# SAOUHSC_00501 (NupC/NupG family nucleoside CNT transporter) in Staphylococcus aureus [Q2G0P9]

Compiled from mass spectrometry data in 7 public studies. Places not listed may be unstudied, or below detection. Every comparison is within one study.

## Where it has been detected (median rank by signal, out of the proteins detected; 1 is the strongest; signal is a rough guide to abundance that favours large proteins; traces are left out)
  cultured cells; #510 of 1500 (5 studies, 300 to 990)

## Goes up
  A549 cell infection environment vs TSB medium — ciprofloxacin-resistant Staphylococcus aureus (strain NCTC 8325 background) — 1.5× (n=3)
  A549 cell infection environment vs TSB medium — ciprofloxacin-sensitive Staphylococcus aureus (strain NCTC 8325 background) — 1.6× (n=3)
  monensin-resistant mutant 2 vs susceptible parent strain — Staphylococcus aureus USA300 JE2 strains grown in Mueller-Hinton broth — 1.5× (n=2)
  monensin-resistant mutant 3 vs susceptible parent strain — Staphylococcus aureus USA300 JE2 strains grown in Mueller-Hinton broth — 1.5× (n=2)
  monensin-resistant mutant 4 vs susceptible parent strain — Staphylococcus aureus USA300 JE2 strains grown in Mueller-Hinton broth — 1.5× (n=2)
  TiO2 nanotube surface vs plain 3D-printed titanium surface — Staphylococcus aureus NCTC 8325 bacteria adhered to 3D-printed Ti-6Al-4V ELI surfaces for 8 h — 1.9× (n=3)

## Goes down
  3.13 µM I16 vs DMSO, stationary phase — Staphylococcus aureus NCTC 8325 cultures in stationary growth phase — 1.9× (n=3)